**ZNF185 Zinc finger protein 185, Homo sapiens (entries 1 to 201 of 604)**

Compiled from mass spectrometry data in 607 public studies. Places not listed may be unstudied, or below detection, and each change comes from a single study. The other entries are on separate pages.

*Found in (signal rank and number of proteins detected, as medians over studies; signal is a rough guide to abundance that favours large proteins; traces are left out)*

- bronchial epithelial cells (Homo sapiens with Severe acute respiratory syndrome-related coronavirus)	#130 of 5400 (1 study)
- bronchial epithelial cells (Homo sapiens with Severe acute respiratory syndrome coronavirus 2)	#130 of 5400 (1 study)
- esophagus	#120 of 2800 (6 studies, 72 to 880)
- uterine fluid	#130 of 2400 (1 study)
- esophageal epithelium	#150 of 2500 (1 study)
- luminal progenitor cells	#250 of 5800 (1 study)
- Patu-T cells	#180 of 2800 (1 study)
- glomeruli	#130 of 1600 (3 studies, 79 to 440)
- kidney tubules	#240 of 5000 (1 study)
- cervix	#87 of 460 (1 study)
- vagina (microbial community with Homo sapiens)	#95 of 520 (1 study)
- SW1990 cells	#370 of 7000 (1 study)
- glomerulus	#190 of 1600 (6 studies, 100 to 390)
- urothelial tumor cells	#300 of 3700 (1 study)
- low-grade serous ovarian carcinoma cell lines	#370 of 5500 (1 study)
- ABC-1 cells	#300 of 3300 (1 study)
- bronchial epithelial cells	#330 of 3700 (3 studies, 120 to 480)
- OE33 cells	#380 of 4600 (2 studies, 330 to 440)
- endothelial cells	#300 of 2700 (2 studies, 120 to 480)
- SNU-C5 cells (Homo sapiens with Escherichia coli)	#570 of 9100 (1 study)
- SNU-C5 cells	#540 of 8000 (1 study)
- amnion	#300 of 2100 (1 study)
- ERα-CALUX cells	#450 of 4700 (1 study)
- gingiva	#250 of 1400 (1 study)
- urothelial tumoroids	#430 of 3800 (1 study)
- epidermis	#300 of 1900 (5 studies, 97 to 450)
- skin organoid epidermis	#610 of 7100 (1 study)
- oral squamous cell carcinoma tissue	#310 of 1700 (1 study)
- EA.hy926 cells	#670 of 7900 (2 studies, 630 to 710)
- BT-20 cells	#680 of 8100 (1 study)
- MDA-MB-468 cells	#630 of 6200 (4 studies, 500 to 2000)
- urothelial cells (Homo sapiens with BK polyomavirus)	#700 of 7500 (1 study)
- LM2 cells	#690 of 7400 (1 study)
- N/TERT-1 keratinocytes	#690 of 6900 (1 study)
- NCI-H1568 cells	#730 of 7200 (1 study)
- urothelial cells	#760 of 7500 (1 study)
- iPSC-derived retinal pigment epithelium	#770 of 7600 (1 study)
- aortic smooth muscle cells	#640 of 5300 (1 study)
- head and neck squamous cell carcinoma tumor	#860 of 9200 (1 study)
- epidermal keratinocytes	#490 of 2900 (3 studies, 220 to 1500)
- saliva (microbial community with Homo sapiens)	#310 of 1100 (1 study)
- CHME3 cells	#570 of 3800 (1 study)
- HUVEC-CS cells	#720 of 5900 (1 study)
- limbal epithelial stem cells	#600 of 4100 (1 study)
- exocrine pancreas parenchyma	#470 of 2500 (1 study)
- oral squamous cell carcinoma	#650 of 4600 (1 study)
- BxPC-3 cells	#470 of 2400 (1 study)
- tear fluid and conjunctival cells	#330 of 1100 (1 study)
- tumor	#800 of 6200 (1 study)
- RERF-LC-KJ cells	#580 of 3300 (1 study)
- organotypic epidermis	#840 of 6700 (1 study)
- dermal lymphatic endothelial cells	#710 of 4600 (1 study)
- prostate	#720 of 4700 (2 studies, 670 to 780)
- alveolar type 2 epithelial cells	#540 of 2600 (1 study)
- ECRF24 cells	#620 of 3300 (1 study)
- PC-3 cells	#900 of 6400 (9 studies, middle half 560 to 1400)
- coronary artery endothelial cells	#730 of 3900 (4 studies, 170 to 900)
- HBEC3-KT cells	#800 of 4600 (1 study)
- HMC3 cells	#1100 of 8100 (2 studies, 710 to 1500)
- buccal epithelial cells	#260 of 440 (1 study)
- platelets	#700 of 3300 (6 studies, 460 to 1300)
- embryoid bodies	#1100 of 7200 (1 study)
- brain microvascular endothelial cells	#880 of 4900 (5 studies, 740 to 1000)
- SKOV3-IP1 cells	#1000 of 6300 (1 study)
- H1975 cells	#700 of 3000 (1 study)
- MDA-MB-231 cells	#840 of 4100 (35 studies, middle half 580 to 1100)
- CFPAC-1 cells	#630 of 2200 (2 studies, 600 to 650)
- placental villi (Homo sapiens with Zika virus)	#780 of 3200 (1 study)
- Ishikawa cells	#1100 of 6800 (1 study)
- MCF7 and T47D cells	#1200 of 7400 (1 study)
- kidney endothelial cells	#1300 of 8500 (1 study)
- foreskin fibroblasts	#1200 of 7200 (1 study)
- mesangial cells	#1200 of 6800 (1 study)
- blood platelets	#740 of 2600 (2 studies, 460 to 1000)
- urine	#680 of 2100 (4 studies, 340 to 1600)
- placental villi	#850 of 3200 (1 study)
- ARPE-19 cells	#1200 of 6600 (2 studies, 600 to 1800)
- colorectal cancer organoid cells	#1000 of 4700 (2 studies, 830 to 1200)
- gingival crevicular fluid (Homo sapiens with microbial community)	#750 of 2500 (1 study)
- nasal epithelium ALI culture	#1000 of 4300 (1 study)
- nasal epithelium ALI culture (Homo sapiens with Severe acute respiratory syndrome coronavirus 2)	#1000 of 4300 (1 study)
- amniotic fluid cells	#800 of 2700 (1 study)
- pancreatic cancer cells	#1200 of 6300 (1 study)
- A431 cells	#1400 of 8000 (2 studies, 1300 to 1500)
- cultured breast cell line	#1300 of 6900 (1 study)
- chorionic villus	#410 of 680 (1 study)
- mammary xenograft tumor (Homo sapiens with Mus musculus)	#1400 of 8100 (1 study)
- 1BR3-hTERT cells	#1400 of 7400 (1 study)
- A549 cells (Homo sapiens with Severe acute respiratory syndrome coronavirus 2)	#1100 of 4500 (3 studies, 860 to 2300)
- seminal vesicle	#700 of 1800 (1 study)
- brain endothelial cells	#1500 of 8500 (1 study)
- epidermis of skin equivalent	#1000 of 3700 (1 study)
- cardiac endothelial cells	#1500 of 8400 (1 study)
- pancreatic cancer cell lines	#1000 of 3500 (1 study)
- skin	#950 of 3100 (12 studies, middle half 810 to 1300)
- SK-MEL-147 cells	#1500 of 8000 (1 study)
- A549 cells (Homo sapiens with Influenza B virus)	#1300 of 5300 (1 study)
- HFFF2 cells	#1400 of 6700 (1 study)
- HPAF-II cells	#900 of 2700 (3 studies, 510 to 940)
- tear fluid	#950 of 3000 (5 studies, 370 to 1500)
- QH cells	#1000 of 3500 (1 study)
- lung endothelial cells	#1600 of 8500 (1 study)
- PC-3 and PC-3M cells	#900 of 2600 (1 study)
- kidney tubular epithelial cells	#1700 of 9200 (1 study)
- kidney cortex	#1400 of 6200 (1 study)
- U2OS cells	#1300 of 5000 (19 studies, middle half 750 to 1900)
- endometrial organoids	#580 of 1100 (1 study)
- OKF6/TERT1 cells	#1200 of 4100 (1 study)
- nasal secretions	#680 of 1400 (1 study)
- placenta barrier model	#1500 of 7000 (1 study)
- HMEC-1 cells	#1100 of 3300 (1 study)
- skin tumor	#1500 of 6500 (1 study)
- MCF-7 cells	#1300 of 5200 (24 studies, middle half 930 to 2500)
- OE19 cells	#1100 of 3200 (1 study)
- internal thoracic artery endothelial cells	#1000 of 3000 (1 study)
- SU.86.86 cells	#1700 of 7900 (1 study)
- iPSC-derived myoblasts	#1400 of 5700 (1 study)
- keratinocytes	#1200 of 4000 (5 studies, 760 to 1300)
- gastric cancer cell lines	#1700 of 7500 (1 study)
- craniopharyngioma	#1200 of 3600 (1 study)
- PL45 cells	#1000 of 2500 (1 study)
- JHOC-5 cells	#1700 of 6900 (2 studies)
- breast cell lines	#1000 of 2300 (1 study)
- CaOV3 cells	#1500 of 5000 (1 study)
- stratum corneum	#1200 of 3500 (1 study)
- SK-OV-3 cells	#1300 of 3900 (5 studies, 250 to 2100)
- PEO1 cells	#1700 of 6300 (1 study)
- SCC61 cells	#1200 of 3300 (1 study)
- H441 cells	#1800 of 7600 (3 studies, 1100 to 2000)
- aortic endothelial cells	#1700 of 6100 (2 studies)
- sputum	#1000 of 2200 (2 studies, 250 to 1800)
- NCI-H292 cells	#1700 of 6000 (1 study)
- HPAC cells	#1000 of 2200 (2 studies, 680 to 1300)
- honeycomb cyst airway	#1300 of 3500 (1 study)
- HSC-6 cells	#1200 of 3200 (1 study)
- LX-2 cells	#1900 of 7300 (2 studies, 1400 to 2300)
- CuFi-5 cells	#1300 of 3700 (1 study)
- PNT1A cells	#1600 of 5300 (1 study)
- ES-2 cells	#1500 of 4800 (1 study)
- NUGC cells	#1000 of 2200 (1 study)
- SW48 cells	#1300 of 3400 (1 study)
- SQ20B cells	#1300 of 3200 (1 study)
- VM-Cub-1 cells	#1100 of 2400 (1 study)
- lung airway cells	#890 of 1500 (1 study)
- SCC-25 cells	#1300 of 3300 (1 study)
- EBC-1 cells	#1600 of 5000 (2 studies, 680 to 2600)
- renal proximal tubular epithelial cells	#2000 of 7500 (1 study)
- metastatic pancreatic ductal adenocarcinoma tumor	#2000 of 7000 (1 study)
- pancreas	#1800 of 6200 (1 study)
- OVCAR-8 cells	#1900 of 6300 (2 studies, 800 to 2900)
- HPDE cells	#1200 of 2500 (1 study)
- kidney tubulointerstitium	#2000 of 6800 (1 study)
- HaCaT cells	#2000 of 7100 (4 studies, 1400 to 2800)
- pancreatic ductal adenocarcinoma cells	#920 of 1400 (1 study)
- breast	#1900 of 5900 (1 study)
- maternal-fetal contact region	#840 of 1200 (1 study)
- A549 cells	#2100 of 7200 (15 studies, middle half 2000 to 2800)
- podocytes	#1300 of 2900 (1 study)
- HFFF2 cells (Homo sapiens with Human betaherpesvirus 5)	#2000 of 6800 (1 study)
- renal proximal tubular epithelial cells (Homo sapiens with BK polyomavirus)	#2200 of 7500 (1 study)
- HUVEC	#2000 of 6300 (6 studies, 620 to 3000)
- NUGC-4 cells	#1200 of 2300 (1 study)
- SW480 cells	#2100 of 7200 (6 studies, 1800 to 3300)
- ovarian carcinoma	#1700 of 4400 (1 study)
- MDA-MB-231-LM2 cells	#1900 of 5600 (1 study)
- SCC13 cells	#1700 of 4400 (1 study)
- T24 cells	#1700 of 4400 (4 studies, 1200 to 2400)
- HaCaT cells (Homo sapiens with Human alphaherpesvirus 1)	#2000 of 5800 (1 study)
- induced hepatocytes	#2000 of 5900 (1 study)
- peripheral blood mononuclear cells	#2000 of 6300 (3 studies, 1300 to 2300)
- dental plaque (microbial community with Homo sapiens)	#1300 of 2500 (1 study)
- liver endothelial cells	#2400 of 8400 (1 study)
- A1847 cells	#1700 of 4400 (1 study)
- CD34+ hematopoietic stem/progenitor cells	#2200 of 7000 (1 study)
- Calu-3 cells (Homo sapiens with Severe acute respiratory syndrome coronavirus 2)	#2200 of 7400 (3 studies, 920 to 2300)
- MFM223 and MDA-MB-231 cells	#2200 of 6900 (1 study)
- Calu-3 cells	#2300 of 7400 (2 studies, 2200 to 2300)
- retinal pigment epithelium	#2200 of 7100 (1 study)
- Capan-2 cells	#1300 of 2400 (3 studies, 850 to 1500)
- monocytes	#1400 of 3000 (3 studies, 820 to 1500)
- H226 cells	#1500 of 3100 (1 study)
- KYSE-270 cells	#2400 of 8300 (1 study)
- peripheral blood leukocytes	#1700 of 4100 (1 study)
- kidney organoids	#1700 of 3800 (2 studies, 1600 to 1700)
- anterior lens capsule	#2000 of 5500 (1 study)
- thoracic aorta	#2200 of 6800 (1 study)
- DU145 cells	#2200 of 6200 (2 studies, 930 to 3400)
- tonsil	#2000 of 5000 (1 study)
- melanoma	#2200 of 6100 (2 studies, 1800 to 2500)
- lung tumor	#2300 of 6600 (3 studies, 2200 to 4300)
- ovarian clear cell carcinoma cells	#2200 of 6100 (1 study)
- hTERT RPE-1 cells	#2200 of 6100 (2 studies, 1900 to 2600)
- endothelial colony forming cells	#2700 of 8300 (1 study)
- HGEK-16 gingival keratinocytes (Homo sapiens with Aggregatibacter aphrophilus with Aggregatibacter actinomycetemcomitans)	#1700 of 3300 (1 study)
- MCF10A cells	#1700 of 3400 (7 studies, 420 to 2400)
- astrocytes	#1800 of 4000 (3 studies, 520 to 3500)
- BT-474 cells	#2300 of 6100 (3 studies, 1600 to 3100)
- kidney	#2000 of 4500 (3 studies, 1400 to 3400)
- RPTEC/TERT1 cells	#1700 of 3300 (2 studies, 1600 to 1800)
- dental pulp stem cells	#1900 of 4400 (1 study)
- pancreatic stroma	#1300 of 2000 (1 study)